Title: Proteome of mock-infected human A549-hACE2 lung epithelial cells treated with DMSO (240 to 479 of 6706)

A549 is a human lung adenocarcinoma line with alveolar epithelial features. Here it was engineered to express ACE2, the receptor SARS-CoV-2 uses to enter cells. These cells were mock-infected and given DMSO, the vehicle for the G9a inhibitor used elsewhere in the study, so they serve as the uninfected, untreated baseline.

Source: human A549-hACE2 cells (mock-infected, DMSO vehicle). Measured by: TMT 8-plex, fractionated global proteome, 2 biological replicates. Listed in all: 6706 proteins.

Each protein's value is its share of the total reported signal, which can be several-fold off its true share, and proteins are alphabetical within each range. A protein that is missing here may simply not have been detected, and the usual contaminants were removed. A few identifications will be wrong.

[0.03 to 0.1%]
ABCC1 (Multidrug resistance-associated protein 1); ACADVL (Very long-chain specific acyl-CoA dehydrogenase, mitochondrial); ACAT1 (Acetyl-CoA acetyltransferase, mitochondrial); ACIN1 (Apoptotic chromatin condensation inducer 1); ACO1 (Cytoplasmic aconitate hydratase); ACSL3 (Fatty acid CoA ligase Acsl3); ACTA1/ACTC1/ACTG2/… (Actin, alpha skeletal muscle); ACTR3 (Actin-related protein 3); ADAR (Double-stranded RNA-specific adenosine deaminase); AK3 (GTP:AMP phosphotransferase AK3, mitochondrial); ALDH2 (Aldehyde dehydrogenase, mitochondrial); ALDH7A1 (Alpha-aminoadipic semialdehyde dehydrogenase); ANP32A (Acidic leucine-rich nuclear phosphoprotein 32 family member A); ANXA3 (Annexin A3); ANXA6 (Annexin A6); AP2A1 (AP-2 complex subunit alpha-1); AP2B1 (AP-2 complex subunit beta); AP3D1 (AP-3 complex subunit delta-1); ATP2B1 (Plasma membrane calcium-transporting ATPase 1); ATP6V1A (V-type proton ATPase catalytic subunit A); BASP1 (Brain acid soluble protein 1); BAZ1B (Tyrosine-protein kinase BAZ1B); BCAP31 (B-cell receptor-associated protein 31); BLVRB (Flavin reductase (NADPH)).
C1QBP (Complement component 1 Q subcomponent-binding protein, mitochondrial); CACYBP (Calcyclin-binding protein); CALM3/CALM2/CALM1 (Calmodulin-3); CALU (Calumenin); CAPN1 (Calpain-1 catalytic subunit); CAPN2 (Calpain-2 catalytic subunit); CCAR2 (Cell cycle and apoptosis regulator protein 2); CHD4 (Chromodomain-helicase-DNA-binding protein 4); CIT (Citron Rho-interacting kinase); CKAP4 (Cytoskeleton-associated protein 4); CLIC1 (Chloride intracellular channel protein 1); CLUH (Clustered mitochondria protein homolog); CNOT1 (CCR4-NOT transcription complex subunit 1); CNTN1 (Contactin-1); COPG1 (Coatomer subunit gamma-1); CSDE1 (Cold shock domain-containing protein E1); CTNND1 (Catenin delta-1); CTSD (Cathepsin D); CUL4B (Cullin-4B); CYFIP1 (Cytoplasmic FMR1-interacting protein 1); DARS1 (Aspartate--tRNA ligase, cytoplasmic); DCTN1 (Dynactin subunit 1); DDX1 (ATP-dependent RNA helicase DDX1); DDX17 (Probable ATP-dependent RNA helicase DDX17).
DDX23 (Probable ATP-dependent RNA helicase DDX23); DDX39B (Spliceosome RNA helicase DDX39B); DDX46 (Probable ATP-dependent RNA helicase DDX46); DHX15 (ATP-dependent RNA helicase DHX15); DIAPH1 (Protein diaphanous homolog 1); DLAT (Dihydrolipoyllysine-residue acetyltransferase component of pyruvate dehydrogenase complex, mitochondrial); DNAJA1 (DnaJ homolog subfamily A member 1); DNM1 (Dynamin-1); DNM1L (Dynamin-1-like protein); DPP3 (Dipeptidyl peptidase 3); DSTN (Destrin); ECH1 (Delta(3,5)-Delta(2,4)-dienoyl-CoA isomerase, mitochondrial); EEA1 (Early endosome antigen 1); EEF1B2 (Elongation factor 1-beta); EEF1G (Elongation factor 1-gamma); EFL1 (Elongation factor-like GTPase 1); EFTUD2 (116 kDa U5 small nuclear ribonucleoprotein component); EGFR (Epidermal growth factor receptor); EHD2 (EH domain-containing protein 2); EIF2S2 (Eukaryotic translation initiation factor 2 subunit 2); EIF2S3/EIF2S3B (Eukaryotic translation initiation factor 2 subunit 3); EIF3B (Eukaryotic translation initiation factor 3 subunit B); EIF3C/EIF3CL (Eukaryotic translation initiation factor 3 subunit C); EIF3L (Eukaryotic translation initiation factor 3 subunit L).
EIF4G2 (Eukaryotic translation initiation factor 4 gamma 2); EIF5B (Eukaryotic translation initiation factor 5B); EPB41L1 (Erythrocyte membrane protein band 4.1 like 1); EPHX1 (Epoxide hydrolase 1); ESYT1 (Extended synaptotagmin-1); ETF1 (Eukaryotic peptide chain release factor subunit 1); FH (Fumarate hydratase, mitochondrial); FUBP1 (Far upstream element-binding protein 1); GARS1 (Glycine--tRNA ligase); GFPT1 (Glutamine--fructose-6-phosphate aminotransferase [isomerizing] 1); GLG1 (Golgi apparatus protein 1); GLUD1 (Glutamate dehydrogenase 1, mitochondrial); GMPS (GMP synthase [glutamine-hydrolyzing]); GOLGA4 (Golgin subfamily A member 4); GOT1 (Aspartate aminotransferase, cytoplasmic); GSPT1 (Eukaryotic peptide chain release factor GTP-binding subunit ERF3A); GSR (Glutathione reductase, mitochondrial); GTF2I (General transcription factor II-I); H1-3 (Histone H1.3); H2AC6/H2AC14/H2AC12/… (Histone H2A type 1-C); H3C1/H3-4 (Histone H3.1); HADHB (Trifunctional enzyme subunit beta, mitochondrial); HDGF (Hepatoma-derived growth factor); HK1 (Hexokinase-1).
HKDC1 (Hexokinase HKDC1); HMGB1/HMGB1P1 (High mobility group protein B1); HMGCS1 (Hydroxymethylglutaryl-CoA synthase, cytoplasmic); HNRNPA3 (Heterogeneous nuclear ribonucleoprotein A3); HNRNPD (Heterogeneous nuclear ribonucleoprotein D0); HNRNPF (Heterogeneous nuclear ribonucleoprotein F); HNRNPL (Heterogeneous nuclear ribonucleoprotein L); HNRNPUL1 (Heterogeneous nuclear ribonucleoprotein U-like protein 1); HNRNPUL2 (Heterogeneous nuclear ribonucleoprotein U-like protein 2); HSD17B4 (Peroxisomal multifunctional enzyme type 2); HYOU1 (Hypoxia up-regulated protein 1); IARS2 (Isoleucine--tRNA ligase, mitochondrial); IDE (Insulin-degrading enzyme); IGF2BP1 (Insulin-like growth factor 2 mRNA-binding protein 1); IGF2R (Cation-independent mannose-6-phosphate receptor); IMPDH2 (Inosine-5'-monophosphate dehydrogenase 2); INF2 (Inverted formin-2); IPO7 (Importin-7); ITPR3 (Inositol 1,4,5-trisphosphate-gated calcium channel ITPR3); JUP (Junction plakoglobin); KARS1 (Lysine--tRNA ligase); KHSRP (Far upstream element-binding protein 2); LAMB1 (Laminin subunit beta-1); LETM1 (Mitochondrial proton/calcium exchanger protein).
LGALS1 (Galectin-1); LMO7 (LIM domain 7); LONP1 (Lon protease homolog, mitochondrial); MACROH2A1 (Core histone macro-H2A.1); MARS1 (Methionine--tRNA ligase, cytoplasmic); MATR3 (Matrin-3); MCM2 (DNA replication licensing factor MCM2); MCM4 (DNA replication licensing factor MCM4); MCM5 (DNA replication licensing factor MCM5); MCM6 (DNA replication licensing factor MCM6); MCM7 (DNA replication licensing factor MCM7); ME1 (NADP-dependent malic enzyme); MSH2 (DNA mismatch repair protein Msh2); MSH6 (DNA mismatch repair protein Msh6); MTUS1 (Microtubule-associated tumor suppressor 1); MYO18A (Unconventional myosin-XVIIIa); MYO1B (Unconventional myosin-Ib); MYO1E (Unconventional myosin-Ie); NAA15 (N-alpha-acetyltransferase 15, NatA auxiliary subunit); NARS1 (Asparagine--tRNA ligase, cytoplasmic); NASP (Nuclear autoantigenic sperm protein); NCAPD2 (Condensin complex subunit 1); NCKAP1 (Nck-associated protein 1); NDUFS1 (NADH-ubiquinone oxidoreductase 75 kDa subunit, mitochondrial).
NLN (Neurolysin, mitochondrial); NSF (Vesicle-fusing ATPase); NSUN2 (RNA cytosine C(5)-methyltransferase NSUN2); NUDC (Nuclear migration protein nudC); NUP93 (Nuclear pore complex protein Nup93); OLA1 (Obg-like ATPase 1); PARK7 (Parkinson disease protein 7); PCBP1 (Poly(rC)-binding protein 1); PDHA1 (Pyruvate dehydrogenase E1 component subunit alpha, somatic form, mitochondrial); PDLIM5 (PDZ and LIM domain protein 5); PDS5A (Sister chromatid cohesion protein PDS5 homolog A); PFAS (Phosphoribosylformylglycinamidine synthase); PGM1 (Phosphoglucomutase-1); PHB1 (Prohibitin 1); PHB2 (Prohibitin-2); PHGDH (D-3-phosphoglycerate dehydrogenase); PITRM1 (Presequence protease, mitochondrial); PLA2G4A (Cytosolic phospholipase A2); PLS1 (Plastin-1); POLR2A (DNA-directed RNA polymerase II subunit RPB1); PPIB (Peptidyl-prolyl cis-trans isomerase B); PRDX6 (Peroxiredoxin-6); PRKCSH (Glucosidase 2 subunit beta); PRMT1 (Protein arginine N-methyltransferase 1).
PSAP (Prosaposin); PSMC1 (26S proteasome regulatory subunit 4); PSMC5 (26S proteasome regulatory subunit 8); PSMD3 (26S proteasome non-ATPase regulatory subunit 3); PSME1 (Proteasome activator complex subunit 1); PTBP1 (Polypyrimidine tract-binding protein 1); PYGL (Glycogen phosphorylase, liver form); QARS1 (Glutamine--tRNA ligase); RAB1A (Ras-related protein Rab-1A); RACK1 (Small ribosomal subunit protein RACK1); RAN (GTP-binding nuclear protein Ran); RBMX (RNA-binding motif protein, X chromosome); RDX (Radixin); RECQL (ATP-dependent DNA helicase Q1); RNH1 (Ribonuclease inhibitor); RNPEP (Aminopeptidase B); ROCK2 (Rho-associated protein kinase 2); RPL10/RPL10L (Large ribosomal subunit protein uL16); RPL5 (Large ribosomal subunit protein uL18); RPL6 (Large ribosomal subunit protein eL6); RPL7 (Large ribosomal subunit protein uL30); RPL7A (Large ribosomal subunit protein eL8); RPLP0 (Large ribosomal subunit protein uL10); RPS2 (Small ribosomal subunit protein uS5).
RPS27A (Ubiquitin-ribosomal protein eS31 fusion protein); RPS3A (Small ribosomal subunit protein eS1); RPS4X (Small ribosomal subunit protein eS4, X isoform); RPS9 (Small ribosomal subunit protein uS4); RPSA (Small ribosomal subunit protein uS2); RRM1 (Ribonucleoside-diphosphate reductase large subunit); RUVBL1 (RuvB-like 1); RUVBL2 (RuvB-like 2); SAE1 (SUMO-activating enzyme subunit 1); SEPTIN9 (Septin-9); SERPINH1 (Serpin H1); SF3B2 (Splicing factor 3B subunit 2); SF3B3 (Splicing factor 3B subunit 3); SFN (14-3-3 protein sigma); SHMT2 (Serine hydroxymethyltransferase, mitochondrial); SHTN1 (Shootin-1); SLC12A2 (Solute carrier family 12 member 2); SLK (STE20-like serine/threonine-protein kinase); SMARCA5 (SWI/SNF-related matrix-associated actin-dependent regulator of chromatin subfamily A member 5); SMC3 (Structural maintenance of chromosomes protein 3); SMC4 (Structural maintenance of chromosomes protein 4); SON (Protein SON); SPAG9 (C-Jun-amino-terminal kinase-interacting protein 4); SRP68 (Signal recognition particle subunit SRP68).
SRP72 (Signal recognition particle subunit SRP72); SSB (Lupus La protein); SSRP1 (FACT complex subunit SSRP1); TALDO1 (Transaldolase); THRAP3 (Thyroid hormone receptor-associated protein 3); TJP1 (Zona occludens protein 1); TNKS1BP1 (182 kDa tankyrase-1-binding protein); TNPO1 (Transportin-1); TNS3 (Tensin-3); TOMM70 (Mitochondrial import receptor subunit TOM70); TOP2A (DNA topoisomerase 2-alpha); TPM2 (Tropomyosin 2); TXNL1 (Thioredoxin-like protein 1); UBA2 (SUMO-activating enzyme subunit 2); UCHL1 (Ubiquitin carboxyl-terminal hydrolase isozyme L1); UGGT1 (UDP-glucose:glycoprotein glucosyltransferase 1); UNC45A (Protein unc-45 homolog A); USP5 (Ubiquitin carboxyl-terminal hydrolase 5); USP7 (Ubiquitin carboxyl-terminal hydrolase 7); VARS1 (Valine--tRNA ligase); XRN2 (5'-3' exoribonuclease 2); YARS1 (Tyrosine--tRNA ligase, cytoplasmic); YWHAQ (14-3-3 protein theta); ZC3HAV1 (Zinc finger CCCH-type antiviral protein 1).